## nup188 – Nucleoporin 188, Danio rerio

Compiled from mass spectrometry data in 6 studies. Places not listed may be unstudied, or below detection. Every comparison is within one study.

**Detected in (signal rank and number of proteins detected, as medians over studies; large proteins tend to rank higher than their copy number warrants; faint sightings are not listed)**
- sperm | no. 1000 of 4700 (1 study)
- embryo | no. 2100 of 5700 (2 studies, 1800 to 2400)
- larva | no. 3600 of 6000 (1 study)
- larval trunk | no. 3800 of 5700 (1 study)
- PAC2 cells | no. 4300 of 6400 (1 study)